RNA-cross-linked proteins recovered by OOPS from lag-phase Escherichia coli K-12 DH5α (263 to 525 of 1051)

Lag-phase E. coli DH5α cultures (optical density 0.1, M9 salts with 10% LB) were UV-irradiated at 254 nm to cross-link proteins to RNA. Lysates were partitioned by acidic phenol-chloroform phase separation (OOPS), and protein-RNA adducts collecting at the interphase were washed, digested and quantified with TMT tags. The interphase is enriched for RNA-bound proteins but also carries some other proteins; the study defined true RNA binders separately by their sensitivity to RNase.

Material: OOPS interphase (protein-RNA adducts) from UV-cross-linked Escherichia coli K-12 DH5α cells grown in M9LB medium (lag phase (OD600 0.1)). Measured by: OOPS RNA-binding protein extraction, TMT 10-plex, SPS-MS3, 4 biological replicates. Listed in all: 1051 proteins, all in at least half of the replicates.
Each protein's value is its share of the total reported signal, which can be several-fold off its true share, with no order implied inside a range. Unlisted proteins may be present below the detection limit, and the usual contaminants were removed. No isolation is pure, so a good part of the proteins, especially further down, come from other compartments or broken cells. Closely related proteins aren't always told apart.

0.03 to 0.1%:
Gene,Accession,Known location
accA,P0ABD5,cytoplasm
aceA,P0A9G6,
ackA,P0A6A3,cytoplasm
acnA,P25516,
acpP,P0A6A8,cytoplasm
acrA,P0AE06,cell inner membrane
acrB,P31224,cell inner membrane
arcA,P0A9Q1,cytoplasm
argG,P0A6E4,cytoplasm
argH,P11447,cytoplasm
argP,P0A8S1,
aroC,P12008,
aroG,P0AB91,
aroK,P0A6D7,cytoplasm
artI,P30859,periplasm
artJ,P30860,periplasm
asnA,P00963,cytoplasm
aspC,P00509,cytoplasm
atpF,P0ABA0,cell inner membrane
atpG,P0ABA6,cell inner membrane
bamC,P0A903,cell outer membrane
bamD,P0AC02,cell outer membrane
can,P61517,
cbpA,P36659,cytoplasm and nucleoid
corC,P0AE78,
cpxR,P0AE88,cytoplasm
cra,P0ACP1,
cspB,P36995,cytoplasm
cspG,P0A978,cytoplasm
csrA,P69913,cytoplasm
cysB,P0A9F3,cytoplasm
cysD,P21156,
cysH,P17854,cytoplasm
cysN,P23845,
cysP,P16700,periplasm
cysS,P21888,cytoplasm
dacA,P0AEB2,cell inner membrane
dadA,P0A6J5,cell inner membrane
dapD,P0A9D8,cytoplasm
darP,P0A8X0,cytoplasm
ddlA,P0A6J8,cytoplasm
degP,P0C0V0,cell inner membrane
degQ,P39099,periplasm
deoB,P0A6K6,cytoplasm
deoC,P0A6L0,cytoplasm
deoD,P0ABP8,
dksA,P0ABS1,cytoplasm
dnaA,P03004,cytoplasm and nucleoid
dnaJ,P08622,cytoplasm
dusA,P32695,
dusB,P0ABT5,
efp,P0A6N4,cytoplasm
engB,P0A6P7,
entB,P0ADI4,cytoplasm
era,P06616,cytoplasm and cell inner membrane
erfK,P39176,periplasm
fabA,P0A6Q3,cytoplasm
fabB,P0A953,cytoplasm
fabF,P0AAI5,
fabG,P0AEK2,
fabH,P0A6R0,cytoplasm
fabI,P0AEK4,
fdoG,P32176,periplasm
fklB,P0A9L3,cytoplasm and periplasm
fkpA,P45523,periplasm
folD,P24186,
frmA,P25437,cytoplasm
frr,P0A805,cytoplasm
fruA,P20966,cell inner membrane
fruB,P69811,cytoplasm
fruK,P0AEW9,
ftsN,P29131,cell inner membrane
fumA,P0AC33,
fumC,P05042,cytoplasm
galF,P0AAB6,
gcvP,P33195,
gcvT,P27248,
gdhA,P00370,
ghrB,P37666,cytoplasm
glcB,P37330,cytoplasm
glmM,P31120,
glmU,P0ACC7,cytoplasm
glnA,P0A9C5,cytoplasm
glnH,P0AEQ3,periplasm
glpD,P13035,cytoplasm
gltA,P0ABH7,
glyQ,P00960,cytoplasm
gmhA,P63224,cytoplasm
greA,P0A6W5,
groES,P0A6F9,cytoplasm
grpE,P09372,cytoplasm
gss,P0AES0,
hdeA,P0AES9,periplasm
hemL,P23893,cytoplasm
hemX,P09127,cell inner membrane
hflC,P0ABC3,cell inner membrane
hflK,P0ABC7,cell inner membrane
hisB,P06987,cytoplasm
hisC,P06986,
hisD,P06988,
hisH,P60595,cytoplasm
hldD,P67910,
hscA,P0A6Z1,
hsdM,P08957,
hsdS,P05719,
hupA,P0ACF0,cytoplasm and nucleoid
ihfA,P0A6X7,cytoplasm and nucleoid
ihfB,P0A6Y1,cytoplasm
ilvC,P05793,cytoplasm
infA,P69222,cytoplasm
ispG,P62620,
kbl,P0AB77,
kbp,P0ADE6,cytoplasm
kdgK,P37647,
kdsA,P0A715,cytoplasm
lipA,P60716,cytoplasm
livJ,P0AD96,periplasm
lptD,P31554,cell outer membrane
lrp,P0ACJ0,
lysU,P0A8N5,cytoplasm
manA,P00946,cytoplasm
manX,P69797,cytoplasm and cell inner membrane
maoP,P0ADN2,
map,P0AE18,
mdoG,P33136,periplasm
metH,P13009,
metK,P0A817,cytoplasm
metQ,P28635,cell membrane
mfd,P30958,cytoplasm
miaB,P0AEI1,cytoplasm
minD,P0AEZ3,cell inner membrane
mnmA,P25745,cytoplasm
murA,P0A749,cytoplasm
nadE,P18843,
ndh,P00393,cell inner membrane
nfsB,P38489,
nfuA,P63020,
nuoF,P31979,
nusG,P0AFG0,
oppA,P23843,periplasm
otsA,P31677,
panC,P31663,cytoplasm
parE,P20083,
pckA,P22259,cytoplasm
pdxB,P05459,cytoplasm
pepA,P68767,
pepB,P37095,cytoplasm
pepP,P15034,cytoplasm
pepT,P29745,cytoplasm
pfkA,P0A796,cytoplasm
pgl,P52697,
pgm,P36938,cytoplasm
pmbA,P0AFK0,cytoplasm
pntA,P07001,cell inner membrane
potD,P0AFK9,periplasm
poxB,P07003,cell inner membrane
ppiB,P23869,cytoplasm
ppk,P0A7B1,cell membrane
prc,P23865,cell inner membrane
prfC,P0A7I4,cytoplasm
proA,P07004,cytoplasm
proB,P0A7B5,cytoplasm
proXp-y,P64483,cytoplasm
prs,P0A717,cytoplasm
ptsG,P69786,cell inner membrane
ptsH,P0AA04,cytoplasm
purE,P0AG18,
purF,P0AG16,
purU,P37051,
putA,P09546,
pykA,P21599,
pyrC,P05020,
rapZ,P0A894,
rbsB,P02925,periplasm
rcsB,P0DMC7,
recA,P0A7G6,cytoplasm
relA,P0AG20,
ribC,P0AFU8,
ridA,P0AF93,cytoplasm
rimO,P0AEI4,cytoplasm
rimP,P0A8A8,cytoplasm
rlmA,P36999,
rlmB,P63177,cytoplasm
rlmE,P0C0R7,cytoplasm
rlmG,P42596,cytoplasm
rlmJ,P37634,
rnc,P0A7Y0,cytoplasm
rng,P0A9J0,cytoplasm and cell inner membrane
rpiA,P0A7Z0,
rplL,P0A7K2,
rplY,P68919,
rpmE,P0A7M9,
rpmF,P0A7N4,
rpmG,P0A7N9,
rpsO,P0ADZ4,
rraA,P0A8R0,cytoplasm
rsgA,P39286,cytoplasm
rsmB,P36929,cytoplasm
rsmC,P39406,cytoplasm
rsmF,P76273,cytoplasm
rsmH,P60390,cytoplasm
rsuA,P0AA43,
sdaC,P0AAD6,cell inner membrane
sdhA,P0AC41,cell inner membrane
secB,P0AG86,cytoplasm
selA,P0A821,cytoplasm
slp,P37194,cell outer membrane
slyB,P0A905,cell outer membrane
slyD,P0A9K9,cytoplasm
smpB,P0A832,cytoplasm
speB,P60651,
sspA,P0ACA3,
tabA,P0AF96,
tas,P0A9T4,
tilS,P52097,cytoplasm
tktB,P33570,
tmaR,P0A8M6,cytoplasm
tolB,P0A855,periplasm
tpiA,P0A858,cytoplasm
tpx,P0A862,periplasm and cytoplasm
trhP,P76403,
trmB,P0A8I5,
trmD,P0A873,cytoplasm
trpB,P0A879,
trpS,P00954,cytoplasm
truA,P07649,
trxA,P0AA25,
tyrA,P07023,cytoplasm
tyrB,P04693,cytoplasm
udp,P12758,cytoplasm
uup,P43672,cytoplasm
uvrC,P0A8G0,cytoplasm
uvrD,P03018,
wrbA,P0A8G6,
wzzB,P76372,cell inner membrane
yaeH,P62768,
yajC,P0ADZ7,cell inner membrane
yajO,P77735,
ybaK,P0AAR3,cytoplasm
ybiB,P30177,
ybiS,P0AAX8,periplasm
ybjX,P75829,
yceD,P0AB28,
ychF,P0ABU2,
ydbK,P52647,
ydgA,P77804,cell inner membrane
ydiJ,P77748,
yeaG,P0ACY3,cytoplasm
yeeN,P0A8A2,cytoplasm
yegP,P76402,
yeiP,P0A6N8,
ygfZ,P0ADE8,cytoplasm
yggE,P0ADS6,
yggS,P67080,
ygiF,P30871,
ygiQ,Q46861,
ygiW,P0ADU5,periplasm
yheS,P63389,
yibL,P0ADK8,cytoplasm
yihI,P0A8H6,
yjbJ,P68206,
ynhG,P76193,periplasm
yqjD,P64581,cell inner membrane